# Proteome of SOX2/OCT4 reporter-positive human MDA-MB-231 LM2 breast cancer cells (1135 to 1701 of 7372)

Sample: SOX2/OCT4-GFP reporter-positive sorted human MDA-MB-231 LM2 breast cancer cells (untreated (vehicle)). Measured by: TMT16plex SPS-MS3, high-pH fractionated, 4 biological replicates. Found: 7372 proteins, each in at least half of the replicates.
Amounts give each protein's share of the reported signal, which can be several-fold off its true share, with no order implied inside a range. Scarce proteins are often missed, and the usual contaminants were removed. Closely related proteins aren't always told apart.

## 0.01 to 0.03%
gene_name,description
A0A384MEE7,Epididymis secretory sperm binding protein
A0A384MTQ5,Epididymis secretory sperm binding protein
ABCD3,ATP-binding cassette sub-family D member 3
ABCF3,ATP-binding cassette sub-family F member 3
ACAD9,"Complex I assembly factor ACAD9, mitochondrial"
ACAP2,"Arf-GAP with coiled-coil, ANK repeat and PH domain-containing protein 2"
ACAT2,"Acetyl-CoA acetyltransferase, cytosolic"
ACOT9,"Acyl-coenzyme A thioesterase 9, mitochondrial"
ACSL3,"cDNA, FLJ95462, highly similar to Homo sapiens fatty-acid-Coenzyme A ligase, long-chain 3 (FACL3),mRNA"
ACTR1A,Alpha-centractin
ADAM10,Disintegrin and metalloproteinase domain-containing protein 10
ADGRE5,Adhesion G protein-coupled receptor E5
ADGRG1,Adhesion G-protein coupled receptor G1
ADSL,Adenylosuccinate lyase
AFAP1,Actin filament-associated protein 1
AFG2B,ATPase family gene 2 protein homolog B
AGO2,Protein argonaute-2
AGPS,"Alkyldihydroxyacetonephosphate synthase, peroxisomal"
AGRN,Agrin
AK1,Adenylate kinase isoenzyme 1
AK3,"GTP:AMP phosphotransferase AK3, mitochondrial"
AKAP8,A-kinase anchor protein 8
AKAP8L,A-kinase anchor protein 8-like
AKR1B1,Aldo-keto reductase family 1 member B1
AKT3,RAC-gamma serine/threonine-protein kinase
ALDH3A2,Aldehyde dehydrogenase family 3 member A2
ALYREF,THO complex subunit 4
ANAPC1,Anaphase-promoting complex subunit 1
ANAPC7,Anaphase-promoting complex subunit 7
ANKHD1,Ankyrin repeat and KH domain-containing protein 1
ANKRD28,Serine/threonine-protein phosphatase 6 regulatory ankyrin repeat subunit A
ANKRD50,Ankyrin repeat domain-containing protein 50
ANTXR2,Anthrax toxin receptor 2
ANXA11,Annexin A11
AP2M1,AP-2 complex subunit mu
APBB1IP,Amyloid beta A4 precursor protein-binding family B member 1-interacting protein
APIP,Methylthioribulose-1-phosphate dehydratase
APMAP,Adipocyte plasma membrane-associated protein
APPL1,DCC-interacting protein 13-alpha
ARF6,ADP-ribosylation factor 6
ARHGAP1,Rho GTPase-activating protein 1
ARHGAP12,ARHGAP12
ARHGDIB,"cDNA, FLJ92068, highly similar to Homo sapiens Rho GDP dissociation inhibitor (GDI) beta (ARHGDIB),mRNA"
ARHGEF10,Rho guanine nucleotide exchange factor 10
ARHGEF28,ARHGEF28
ARHGEF7,"cDNA FLJ56152, highly similar to Rho guanine nucleotide exchange factor 7"
ARIH1,E3 ubiquitin-protein ligase ARIH1
ARPC1A,Actin-related protein 2/3 complex subunit
ARPC4,Actin-related protein 2/3 complex subunit 4
ARPC5,Actin-related protein 2/3 complex subunit 5
ASNA1,
ATAD2,"ATPase family, AAA domain containing 2, isoform CRA_c"
ATAD3A,ATPase family AAA domain-containing protein 3A
ATG7,Ubiquitin-like modifier-activating enzyme ATG7
ATXN10,Ataxin-10
AURKA,"cDNA, FLJ93192, highly similar to Homo sapiens serine/threonine kinase 6 (STK6), mRNA"
AZI1,5-azacytidine induced 1
BAG5,BCL2-associated athanogene 5
BAG6,Large proline-rich protein BAG6
BAIAP2,BAR/IMD domain-containing adapter protein 2
BAZ1B,Tyrosine-protein kinase BAZ1B
BCLAF1,Bcl-2-associated transcription factor 1
BLMH,Bleomycin hydrolase
BLTP3B,Bridge-like lipid transfer protein family member 3B
BPNT1,Epididymis luminal protein 20
BRD4,Bromodomain-containing protein 4
BRIP1,Fanconi anemia group J protein
BTF3,Transcription factor BTF3
BYSL,Bystin
CAMK2G,Calcium/calmodulin-dependent protein kinase type II subunit gamma
CAPG,"cDNA, FLJ94534, highly similar to Homo sapiens capping protein (actin filament), gelsolin-like(CAPG), mRNA"
CAPN7,Calpain-7
CASP4,Caspase-4
CBR1,Carbonyl reductase [NADPH] 1
CCDC132,CCDC132 protein
CCDC88A,Girdin
CDC42BPA,Serine/threonine-protein kinase MRCK alpha
CDC5L,"cDNA FLJ16777 fis, clone BRHIP2029567, highly similar to Cell division cycle 5-like protein"
CDK12,Cyclin-dependent kinase 12
CDKAL1,Threonylcarbamoyladenosine tRNA methylthiotransferase
CDKN2AIP,CDKN2A-interacting protein
CENPE,Centromere-associated protein E
CGAS,Cyclic GMP-AMP synthase
CHAMP1,Chromosome alignment-maintaining phosphoprotein 1
CHD2,Chromodomain-helicase-DNA-binding protein 2
CIRBP,Cold-inducible RNA-binding protein
CLASP2,CLIP-associating protein 2
CLGN,Calmegin
CLPX,"ClpX caseinolytic peptidase X homolog (E. coli), isoform CRA_a"
CLSPN,Claspin
CMPK1,UMP-CMP kinase
CMTR1,Cap-specific mRNA (nucleoside-2'-O-)-methyltransferase 1
CNOT10,CCR4-NOT transcription complex subunit 10
COG3,Conserved oligomeric Golgi complex subunit 3
COLGALT1,Procollagen galactosyltransferase 1
COPG2,Coatomer subunit gamma-2
COPS5,"COP9 constitutive photomorphogenic homolog subunit 5 (Arabidopsis), isoform CRA_a"
CORO7,Coronin-7
CPNE3,"Copine III, isoform CRA_a"
CPOX,"Oxygen-dependent coproporphyrinogen-III oxidase, mitochondrial"
CPSF1,Cleavage and polyadenylation specificity factor subunit 1
CPSF2,Cleavage and polyadenylation specificity factor subunit 2
CPSF3,Cleavage and polyadenylation specificity factor subunit 3
CRK,V-crk sarcoma virus CT10 oncogene-like protein isoform 1
CRYZL1,Quinone oxidoreductase-like protein 1
CSGALNACT2,Chondroitin sulfate N-acetylgalactosaminyltransferase 2
CSNK2A1,Casein kinase II subunit alpha
CSNK2A2,Casein kinase II subunit alpha'
CTNNB1,"cDNA FLJ59565, highly similar to Beta-catenin"
CTNNBL1,Beta-catenin-like protein 1
CUL4A,Cullin-4A
CUL7,"cDNA FLJ76468, highly similar to Homo sapiens cullin 7 (CUL7), mRNA"
CYCS,Cytochrome c
DAG1,"Dystroglycan 1 (Dystrophin-associated glycoprotein 1), isoform CRA_a"
DCAF1,DDB1- and CUL4-associated factor 1
DCPS,"Decapping enzyme, scavenger"
DCTN2,"Dynactin 2 (P50), isoform CRA_c"
DCUN1D1,DCN1-like protein 1
DDX10,Probable ATP-dependent RNA helicase DDX10
DDX39B,
DDX47,"HCG27698, isoform CRA_a"
DDX50,ATP-dependent RNA helicase DDX50
DDX54,ATP-dependent RNA helicase DDX54
DDX6,"cDNA, FLJ93750, Homo sapiens DEAD (Asp-Glu-Ala-Asp) box polypeptide 6 (DDX6), mRNA"
DECR1,"2,4-dienoyl-CoA reductase [(3E)-enoyl-CoA-producing], mitochondrial"
DENND10,DENN domain-containing protein 10
DERA,Deoxyribose-phosphate aldolase
DHX38,Pre-mRNA-splicing factor ATP-dependent RNA helicase PRP16
DICER1,Endoribonuclease Dicer
DIS3L2,DIS3-like exonuclease 2
DLAT,"Dihydrolipoyllysine-residue acetyltransferase component of pyruvate dehydrogenase complex, mitochondrial"
DLG5,Disks large homolog 5
DNAAF5,Dynein axonemal assembly factor 5
DNAJB1,DnaJ homolog subfamily B member 1
DNAJC10,"cDNA FLJ14795 fis, clone NT2RP4001219, highly similar to Homo sapiens DnaJ (Hsp40) homolog, subfamily C, member 10 (DNAJC10), mRNA"
DOCK1,DOCK1
DPP3,Dipeptidyl peptidase 3
DPYD,Dihydropyrimidine dehydrogenase [NADP(+)]
DRG1,Developmentally-regulated GTP-binding protein 1
DRG2,Developmentally-regulated GTP-binding protein 2
DTYMK,DTYMK protein
DYNC1I2,Cytoplasmic dynein 1 intermediate chain 2
DYNC1LI2,Cytoplasmic dynein 1 light intermediate chain 2
EBNA1BP2,Probable rRNA-processing protein EBP2
ECT2,Protein ECT2
EDC4,Enhancer of mRNA-decapping protein 4
EIF2AK2,eIF2AK2 protein
EIF2B3,Translation initiation factor eIF2B subunit gamma
EIF3F,Eukaryotic translation initiation factor 3 subunit F
EIF3G,Eukaryotic translation initiation factor 3 subunit G
EIF4A3,Eukaryotic initiation factor 4A-III
EIF6,Eukaryotic translation initiation factor 6
ELMO2,Engulfment and cell motility protein 2
EMSY,BRCA2-interacting transcriptional repressor EMSY
EPG5,Ectopic P granules protein 5 homolog
EPS8,Epidermal growth factor receptor kinase substrate 8
ERCC3,General transcription and DNA repair factor IIH helicase/translocase subunit XPB
ESD,S-formylglutathione hydrolase
ESF1,ESF1 homolog
ESYT2,Extended synaptotagmin-2
EXOC2,Exocyst complex component 2
EXOC4,Exocyst complex component 4
EXOC5,Exocyst complex component 5
EXOC6,Exocyst complex component 6
EXOC8,Exocyst complex component 8
FAF2,FAS-associated factor 2
FAM111A,Serine protease FAM111A
FAM114A2,Protein FAM114A2
FAM120C,Constitutive coactivator of PPAR-gamma-like protein 2
FAM3C,Protein FAM3C
FANCI,Fanconi anemia group I protein
FBL,FBL protein
FDFT1,Squalene synthase
FEN1,Flap endonuclease 1
FGFR2,Adenosylhomocysteinase
FKBP15,Peptidylprolyl isomerase
FKBP3,Peptidyl-prolyl cis-trans isomerase FKBP3
FMNL3,Formin-like protein 3
FNBP1L,Formin-binding protein 1-like
FNDC3B,Fibronectin type III domain-containing protein 3B
FUT8,"Alpha-(1,6)-fucosyltransferase"
G6PD,Glucose-6-phosphate 1-dehydrogenase
GALNT7,N-acetylgalactosaminyltransferase 7
GCLC,Glutamate--cysteine ligase catalytic subunit
GFM1,"Elongation factor G, mitochondrial"
GIGYF2,"Trinucleotide repeat containing 15, isoform CRA_a"
GIPC1,PDZ domain-containing protein GIPC1
GLMN,Glomulin
GNAI2,Guanine nucleotide-binding protein G(i) subunit alpha-2
GNL2,Nucleolar GTP-binding protein 2
GNL3,Guanine nucleotide-binding protein-like 3
GOLGA5,"cDNA FLJ76981, highly similar to Homo sapiens golgi autoantigen, golgin subfamily a, 5 (GOLGA5), mRNA"
GOPC,Golgi-associated PDZ and coiled-coil motif-containing protein
GOT2,Aspartate aminotransferase
GPATCH8,G patch domain-containing protein 8
GRPEL1,"GrpE protein homolog 1, mitochondrial"
GSTM2,Glutathione S-transferase
GTF2F2,General transcription factor IIF subunit 2
GTF3C4,General transcription factor 3C polypeptide 4
GTPBP10,GTP-binding protein 10
H6PD,GDH/6PGL endoplasmic bifunctional protein
HBS1L,HBS1-like (S. cerevisiae)
hCG_23833,"HCG23833, isoform CRA_b"
HEATR3,HEAT repeat-containing protein 3
HECTD3,E3 ubiquitin-protein ligase HECTD3
HELLS,Lymphoid-specific helicase
HERC5,E3 ISG15--protein ligase HERC5
HIP1R,Huntingtin-interacting protein 1-related protein
HIST1H4A,Histone H4
HM13,Signal peptide peptidase
HMBS,Porphobilinogen deaminase
HMGB3,High mobility group protein B3
HMGCS1,3-hydroxy-3-methylglutaryl coenzyme A synthase
HNRNPLL,Heterogeneous nuclear ribonucleoprotein L-like
HNRNPR,Heterogeneous nuclear ribonucleoprotein R
HOOK3,Protein Hook homolog 3
HPRT1,Hypoxanthine phosphoribosyltransferase
HSD17B10,Epididymis secretory sperm binding protein
HSDL2,Hydroxysteroid dehydrogenase-like protein 2
IFIT1,Antiviral innate immune response effector IFIT1
ILKAP,Integrin-linked kinase-associated serine/threonine phosphatase 2C
ILVBL,2-hydroxyacyl-CoA lyase 2
INCENP,Inner centromere protein
INTS4,Integrator complex subunit 4
IPO11,Importin-11
IQSEC2,IQ motif and SEC7 domain-containing protein 2
ITCH,E3 ubiquitin-protein ligase Itchy homolog
ITPRID2,Protein ITPRID2
ITSN1,Intersectin-1
ITSN2,Intersectin 2
KANK2,KN motif and ankyrin repeat domain-containing protein 2
KIAA1217,Sickle tail protein homolog
KIF20A,Kinesin-like protein KIF20A
KIF22,Kinesin-like protein KIF22
KIF23,Kinesin-like protein KIF23
KIF2A,Kinesin-like protein KIF2A
KIF3B,Kinesin-like protein KIF3B
KIFC1,Kinesin-like protein KIFC1
KMT2A,Histone-lysine N-methyltransferase 2A
KNL1,Outer kinetochore KNL1 complex subunit KNL1
KPNA4,Importin subunit alpha-3
KRI1,
KYNU,Kynureninase
LACTB,"Serine beta-lactamase-like protein LACTB, mitochondrial"
LACTB2,Endoribonuclease LACTB2
LAMB3,Laminin subunit beta-3
LAMC1,Laminin subunit gamma-1
LGALS8,Galectin
LMAN1,Protein ERGIC-53
LNPEP,"cDNA, FLJ94965, highly similar to Homo sapiens leucyl/cystinyl aminopeptidase (LNPEP), mRNA"
LNPK,Endoplasmic reticulum junction formation protein lunapark
LPCAT1,Lysophosphatidylcholine acyltransferase 1
LPP,Lipoma-preferred partner
LRPAP1,Alpha-2-macroglobulin receptor-associated protein
LRRC40,Leucine-rich repeat-containing protein 40
LRRC47,Leucine-rich repeat-containing protein 47
LRSAM1,"Leucine rich repeat and sterile alpha motif containing 1, isoform CRA_a"
LSM4,U6 snRNA-associated Sm-like protein LSm4
LZTFL1,Leucine zipper transcription factor-like protein 1
MAD1L1,Mitotic spindle assembly checkpoint protein MAD1
MAGEB2,"cDNA, FLJ93871, highly similar to Homo sapiens melanoma antigen, family B, 2 (MAGEB2), mRNA"
MAP2K2,Dual specificity mitogen-activated protein kinase kinase 2
MAP2K3,Dual specificity mitogen-activated protein kinase kinase 3
MAP3K20,Mitogen-activated protein kinase kinase kinase 20
MAP4K5,Mitogen-activated protein kinase kinase kinase kinase
MAPK1,Mitogen-activated protein kinase
MAPRE1,Microtubule-associated protein RP/EB family member 1
MARCKS,Myristoylated alanine-rich C-kinase substrate
MARK3,MAP/microtubule affinity-regulating kinase 3
MAT2A,S-adenosylmethionine synthase isoform type-2
MCMBP,Mini-chromosome maintenance complex-binding protein
MCTS1,Malignant T-cell-amplified sequence 1
MCU,"Calcium uniporter protein, mitochondrial"
ME1,NADP-dependent malic enzyme
MED14,Mediator of RNA polymerase II transcription subunit 14
MED23,Mediator of RNA polymerase II transcription subunit 23
METAP2,Methionine aminopeptidase 2
MFGE8,"Milk fat globule-EGF factor 8 protein, isoform CRA_a"
MICAL3,[F-actin]-monooxygenase MICAL3
MINPP1,Multiple inositol polyphosphate phosphatase 1
MMS19,MMS19 nucleotide excision repair protein homolog
MMS22L,Protein MMS22-like
MOGS,Mannosyl-oligosaccharide glucosidase
MPST,3-mercaptopyruvate sulfurtransferase
MRE11,Double-strand break repair protein MRE11
MRPL44,Large ribosomal subunit protein mL44
MRPS22,Small ribosomal subunit protein mS22
MRPS9,Small ribosomal subunit protein uS9m
MRTO4,mRNA turnover protein 4 homolog
MST4,Serine/threonine-protein kinase 26
NAA35,"cDNA FLJ77588, highly similar to Homo sapiens MAK10 homolog, amino-acid N-acetyltransferase subunit, (S. cerevisiae) (MAK10), mRNA"
NAA50,N-alpha-acetyltransferase 50
NAE1,NEDD8-activating enzyme E1 regulatory subunit
NAPG,Gamma-soluble NSF attachment protein
NAV3,Neuron navigator 3
NBAS,NBAS subunit of NRZ tethering complex
NCAPG2,"cDNA FLJ34689 fis, clone MESAN2000815, highly similar to Homo sapiens leucine zipper protein 5 (LUZP5), mRNA"
NCDN,Neurochondrin
NDUFS1,Mitochondrial NADH-ubiquinone oxidoreductase 75 kDa subunit
NEDD4,E3 ubiquitin-protein ligase
NEDD4L,E3 ubiquitin-protein ligase NEDD4-like
NEK9,Serine/threonine-protein kinase Nek9
NELFB,Negative elongation factor B
NEXN,Nexilin
NFKB1,"Nuclear factor of kappa light polypeptide gene enhancer in B-cells 1 (P105), isoform CRA_b"
NFKB2,Nuclear factor NF-kappa-B p100 subunit
NIT2,Omega-amidase NIT2
NMT2,Glycylpeptide N-tetradecanoyltransferase
NOC2L,"cDNA FLJ14222 fis, clone NT2RP3003992, highly similar to Nucleolar complex protein 2 homolog"
NOC3L,Nucleolar complex protein 3 homolog
NOL8,Nucleolar protein 8
NOP9,Nucleolar protein 9
NSDHL,"Sterol-4-alpha-carboxylate 3-dehydrogenase, decarboxylating"
NT5C3A,5'-nucleotidase
NUF2,Kinetochore protein Nuf2
NUP37,Nucleoporin Nup37
NXF1,Nuclear RNA export factor 1
OCRL,Inositol polyphosphate 5-phosphatase OCRL
OGFR,Opioid growth factor receptor
OSBPL3,Oxysterol-binding protein-related protein 3
OXSR1,Serine/threonine-protein kinase OSR1
P4HA2,p4HA2 protein
PACS1,"Phosphofurin acidic cluster sorting protein 1, isoform CRA_a"
PACSIN2,Protein kinase C and casein kinase substrate in neurons protein 2
PAK4,Non-specific serine/threonine protein kinase
PAPSS1,Bifunctional 3'-phosphoadenosine 5'-phosphosulfate synthase 1
PARG,Poly (ADP-ribose) glycohydrolase
PARVA,Alpha-parvin
PBDC1,Protein PBDC1
PBK,Epididymis luminal protein 164
PCNP,PEST proteolytic signal-containing nuclear protein
PCYOX1,Prenylcysteine oxidase 1
PDLIM1,Epididymis secretory protein Li 112
PFDN2,Prefoldin subunit 2
PFDN6,Prefoldin subunit 6
PFKM,"ATP-dependent 6-phosphofructokinase, muscle type"
PGM2,Phosphopentomutase
PHC2,"cDNA FLJ56430, highly similar to Polyhomeotic-like protein 2"
PHLDB2,Pleckstrin homology-like domain family B member 2
PI4KA,Phosphatidylinositol 4-kinase alpha
PICALM,"cDNA FLJ75056, highly similar to Homo sapiens phosphatidylinositol binding clathrin assembly protein (PICALM), mRNA"
PIK3C3,Phosphatidylinositol 3-kinase catalytic subunit type 3
PIK3R1,Phosphatidylinositol 3-kinase regulatory subunit alpha
PKN1,Serine/threonine-protein kinase N1
PKN2,Serine/threonine-protein kinase N2
PLIN2,Perilipin-2
PLS1,Plastin-1
PLXNA1,Plexin-A1
PNKP,Bifunctional polynucleotide phosphatase/kinase
PNPLA6,Neuropathy target esterase
PODXL,Podocalyxin
POLDIP2,Polymerase delta-interacting protein 2
POR,NADPH--cytochrome P450 reductase
PPIF,"Peptidyl-prolyl cis-trans isomerase F, mitochondrial"
PPIP5K2,Inositol hexakisphosphate and diphosphoinositol-pentakisphosphate kinase 2
PPP1CA,Serine/threonine-protein phosphatase PP1-alpha catalytic subunit
PPP1R18,"HCG1821276, isoform CRA_a"
PPP1R7,"Protein phosphatase 1, regulatory subunit 7, isoform CRA_b"
PPP1R9B,Neurabin-2
PPP4R3A,Serine/threonine-protein phosphatase 4 regulatory subunit 3A
PPP6C,Serine/threonine-protein phosphatase 6 catalytic subunit
PPWD1,Peptidylprolyl isomerase domain and WD repeat-containing protein 1
PRC1,"Protein regulator of cytokinesis 1, isoform CRA_e"
PRDX5,"Peroxiredoxin-5, mitochondrial"
PRIM2,DNA primase large subunit
PRKAR1A,cAMP-dependent protein kinase type I-alpha regulatory subunit
PRKAR2A,"cDNA FLJ75444, highly similar to Homo sapiens protein kinase, cAMP-dependent, regulatory, type II, alpha (PRKAR2A), mRNA"
PRKCA,Protein kinase C alpha type
PRMT5,Protein arginine N-methyltransferase 5
PRPF3,"cDNA, FLJ93335, highly similar to Homo sapiens PRP3 pre-mRNA processing factor 3 homolog (yeast) (PRPF3), mRNA"
PRPF31,U4/U6 small nuclear ribonucleoprotein Prp31
PRPF4,"cDNA, FLJ93619, highly similar to Homo sapiens PRP4 pre-mRNA processing factor 4 homolog (yeast) (PRPF4), mRNA"
PRPS1,Ribose-phosphate pyrophosphokinase 1
PRRC2B,Protein PRRC2B
PSAT1,Phosphoserine aminotransferase
PSMA4,Proteasome subunit alpha type-4
PSMA5,Proteasome subunit alpha type
PSMB2,Proteasome subunit beta type-2
PSMB4,Proteasome subunit beta
PSMB7,Proteasome subunit beta
PSMC4,"Proteasome (Prosome, macropain) 26S subunit, ATPase, 4, isoform CRA_b"
PSMD7,26S proteasome non-ATPase regulatory subunit 7
PSMD8,26S proteasome non-ATPase regulatory subunit 8
PSME1,PSME1 protein
PSME3,Epididymis secretory protein Li 283
PSME4,Proteasome activator complex subunit 4
PTGS2,Prostaglandin G/H synthase 2
PTPN12,Tyrosine-protein phosphatase non-receptor type 12
PTPRS,Receptor-type tyrosine-protein phosphatase S
PURB,Transcriptional regulator protein Pur-beta
PWP2,Uncharacterized protein
RAB11A,"RAB11A, member RAS oncogene family, isoform CRA_a"
RAB18,Ras-related protein Rab-18
RAB5C,"RAB5C, member RAS oncogene family, isoform CRA_a"
RABGEF1,Rab5 GDP/GTP exchange factor
RABGGTA,Geranylgeranyl transferase type-2 subunit alpha
RAD21,Double-strand-break repair protein rad21 homolog
RALY,RNA-binding protein Raly
RANBP3,Ran-binding protein 3
RANBP6,Ran-binding protein 6
RBBP6,E3 ubiquitin-protein ligase RBBP6
RBBP7,RBBP7 protein
RBM15,RNA-binding protein 15
RBM26,RNA-binding protein 26
RFC2,Replication factor C subunit 2
RFC4,Replication factor C subunit 4
RFC5,RFC5 protein
RHEB,Ras homolog enriched in brain
RHOA,Epididymis secretory sperm binding protein
RICTOR,Rapamycin-insensitive companion of mTOR
RIOK2,Serine/threonine-protein kinase RIO2
RIOX2,Ribosomal oxygenase 2
RMDN1,Regulator of microtubule dynamics protein 1
RNH1,"Ribonuclease/angiogenin inhibitor 1, isoform CRA_a"
RNMT,mRNA cap guanine-N(7) methyltransferase
RPL10,Large ribosomal subunit protein uL16
RPL24,Epididymis secretory protein Li 310
RPL28,60S ribosomal protein L28
RPL30,"Ribosomal protein L30, isoform CRA_b"
RPL32,60S ribosomal protein L32
RPL35A,Large ribosomal subunit protein eL33
RPLP2,Large ribosomal subunit protein P2
RPS12,Small ribosomal subunit protein eS12
RPS13,Small ribosomal subunit protein uS15
RPS15,40S ribosomal protein S15
RPS23,"Ribosomal protein S23, isoform CRA_a"
RPS5,40S ribosomal protein S5
RPSA,40S ribosomal protein SA
RPTOR,Regulatory-associated protein of mTOR
RRP1B,Ribosomal RNA processing protein 1 homolog B
RSL1D1,Ribosomal L1 domain-containing protein 1
RUFY2,RUN and FYVE domain-containing protein 2
SACM1L,Phosphatidylinositol-3-phosphatase SAC1
SART1,U4/U6.U5 tri-snRNP-associated protein 1
SBNO1,Protein strawberry notch homolog 1
SEL1L,Protein sel-1 homolog 1
SEPTIN2,Septin-2
SERPINB1,Leukocyte elastase inhibitor
SERPINB9,Serpin B9
SERPINE2,"cDNA FLJ51896, highly similar to Glia-derived nexin"
SETD2,Histone-lysine N-methyltransferase SETD2
SF3A3,"cDNA FLJ46581 fis, clone THYMU3043200, highly similar to Splicing factor 3A subunit 3"
SGTA,Small glutamine-rich tetratricopeptide repeat-containing protein alpha
SH3BP4,"cDNA FLJ77256, highly similar to Homo sapiens SH3-domain binding protein 4 (SH3BP4), mRNA"
SHTN1,Shootin-1
SIPA1L3,Signal-induced proliferation-associated 1-like protein 3
SKP1,S-phase kinase-associated protein 1
SLC16A3,Monocarboxylate transporter 4
SLC1A5,Neutral amino acid transporter B(0)
SLC27A4,Long-chain fatty acid transport protein 4
SLMAP,Sarcolemmal membrane-associated protein
SMC5,Structural maintenance of chromosomes protein 5
SMG1,Serine/threonine-protein kinase SMG1
SMG8,Nonsense-mediated mRNA decay factor SMG8
SMTN,Smoothelin
SNRPA,U1 small nuclear ribonucleoprotein A
SNRPB,Small nuclear ribonucleoprotein-associated proteins B and B'
SNX17,"cDNA FLJ56223, highly similar to Sorting nexin-17"
SNX6,Sorting nexin
SPAG5,Sperm-associated antigen 5
SPATS2L,SPATS2-like protein
SPECC1,Cytospin-B
SPG20,"cDNA FLJ75882, highly similar to Homo sapiens spastic paraplegia 20, spartin (Troyer syndrome) (SPG20), mRNA"
SRPK1,"cDNA FLJ78127, highly similar to Homo sapiens SFRS protein kinase 1 (SRPK1), mRNA"
SRPRB,Signal recognition particle receptor subunit beta
SRSF11,Serine/arginine-rich splicing factor 11
SRSF4,"Splicing factor, arginine/serine-rich 4, isoform CRA_b"
SSR1,Translocon-associated protein subunit alpha
STAMBP,Testicular secretory protein Li 54
STAU2,"Staufen, RNA binding protein, homolog 2 (Drosophila), isoform CRA_b"
STIM1,STIM1
STK38,Non-specific serine/threonine protein kinase
STK4,Serine/threonine-protein kinase 4
STRN3,Striatin-3
STXBP3,Syntaxin-binding protein 3
SUCLG2,"Succinate--CoA ligase [GDP-forming] subunit beta, mitochondrial"
SUN2,"cDNA FLJ55508, highly similar to Sad1/unc-84-like protein 2"
SYNE1,Nesprin-1
SYNM,Synemin
TACC1,Transforming acidic coiled-coil-containing protein 1
TAOK3,Serine/threonine-protein kinase TAO3
TARDBP,TDP43 isoform H
TASOR,Protein TASOR
TBC1D5,"TBC1 domain family, member 5, isoform CRA_b"
TBC1D9B,"TBC1 domain family, member 9B"
TBCE,Tubulin-specific chaperone E
TBL3,Transducin beta-like protein 3
TCERG1,Transcription elongation regulator 1
TDP1,Tyrosyl-DNA phosphodiesterase 1
TFIP11,Tuftelin-interacting protein 11
TGFBR2,TGF-beta receptor type-2
TGOLN2,Trans-Golgi network integral membrane protein 2
THOC3,THO complex subunit 3
THOC5,THO complex subunit 5
THYN1,"Thymocyte nuclear protein 1, isoform CRA_a"
TLE3,Transducin-like enhancer protein 3
TMEM59,"Transmembrane protein 59, isoform CRA_e"
TNC,"Tenascin C (Hexabrachion), isoform CRA_a"
TNIP1,"cDNA FLJ51936, highly similar to Nef-associated factor 1"
TNPO2,"Transportin 2 (Importin 3, karyopherin beta 2b), isoform CRA_b"
TOMM40,Mitochondrial import receptor subunit TOM40 homolog
TPD52L2,Tumor protein D54
TPT1,Translationally-controlled tumor protein
TRIM56,E3 ubiquitin-protein ligase TRIM56
TSC1,Hamartin
TTC1,Tetratricopeptide repeat protein 1
TTI1,TELO2-interacting protein 1 homolog
TTK,Dual specificity protein kinase TTK
TUBB6,Tubulin beta-6 chain
TUT7,Terminal uridylyltransferase 7
TWF2,Twinfilin-2
UBA5,Ubiquitin-like modifier-activating enzyme 5
UBASH3B,Ubiquitin-associated and SH3 domain-containing protein B
UBE3A,Ubiquitin-protein ligase E3A
UBE3C,Ubiquitin-protein ligase E3C
UBE4A,Ubiquitin conjugation factor E4 A
UBE4B,Ubiquitin conjugation factor E4 B
UBR1,E3 ubiquitin-protein ligase UBR1
UBXN1,UBX domain-containing protein 1
UHRF1,E3 ubiquitin-protein ligase UHRF1
UPF2,Regulator of nonsense transcripts 2
URB2,Unhealthy ribosome biogenesis protein 2 homolog
USP10,Ubiquitin carboxyl-terminal hydrolase 10
USP13,Ubiquitin carboxyl-terminal hydrolase 13
USP19,Ubiquitin carboxyl-terminal hydrolase 19
USP28,Ubiquitin carboxyl-terminal hydrolase 28
USP34,Ubiquitin carboxyl-terminal hydrolase 34
USP39,Ubiquitin carboxyl-terminal hydrolase 39
USP48,Ubiquitin specific peptidase 48
USP8,"cDNA FLJ76940, highly similar to Homo sapiens ubiquitin specific peptidase 8 (USP8), mRNA"
UTP14A,U3 small nucleolar RNA-associated protein 14 homolog A
UTP25,U3 small nucleolar RNA-associated protein 25 homolog
VAC14,Protein VAC14 homolog
VAPA,Vesicle-associated membrane protein-associated protein A
VASP,Vasodilator-stimulated phosphoprotein isoform 2
VAT1,"Vesicle amine transport protein 1 homolog (T californica), isoform CRA_a"
VAV2,Guanine nucleotide exchange factor VAV2
VIRMA,Protein virilizer homolog
VPS13A,Intermembrane lipid transfer protein VPS13A
VPS13C,Intermembrane lipid transfer protein VPS13C
VPS26A,Vacuolar protein sorting-associated protein 26A
VPS29,Vacuolar protein sorting-associated protein 29
VPS33B,Vacuolar protein sorting 33-like protein B isoform 1
VPS4B,"Vacuolar protein sorting 4B (Yeast), isoform CRA_a"
VPS53,Vacuolar protein sorting-associated protein 53 homolog
VRK1,Serine/threonine-protein kinase VRK1
WDR11,"cDNA, FLJ96114, highly similar to Homo sapiens bromodomain and WD repeat domain containing 2 (BRWD2), mRNA"
WDR12,Ribosome biogenesis protein WDR12
WDR33,pre-mRNA 3' end processing protein WDR33
WDR36,WD repeat-containing protein 36
WDR43,WD repeat-containing protein 43
WDR5,WD repeat-containing protein 5
WDR75,WD repeat-containing protein 75
WFS1,Wolfram syndrome 1 isoform 1
XPNPEP1,Xaa-Pro aminopeptidase 1
YES1,Tyrosine-protein kinase
YTHDC2,3'-5' RNA helicase YTHDC2
YTHDF3,"cDNA FLJ35762 fis, clone TESTI2004793, moderately similar to Homo sapiens NY-REN-2 antigen mRNA"
YWHAH,"Tyrosine 3-monooxygenase/tryptophan 5-monooxygenase activation protein, eta polypeptide, isoform CRA_b"
ZC3H11A,"cDNA FLJ58196, highly similar to Zinc finger CCCH domain-containing protein 11A"
ZC3H18,"cDNA FLJ61387, highly similar to Homo sapiens conserved nuclear protein NHN1 (NHN1), mRNA"
ZMYM4,Zinc finger MYM-type protein 4
ZNF259,"cDNA FLJ60173, highly similar to Zinc-finger protein ZPR1"
ZNF280C,Zinc finger protein 280C
ZNF318,Zinc finger protein 318
ZNF451,E3 SUMO-protein ligase ZNF451
ZW10,Centromere/kinetochore protein zw10 homolog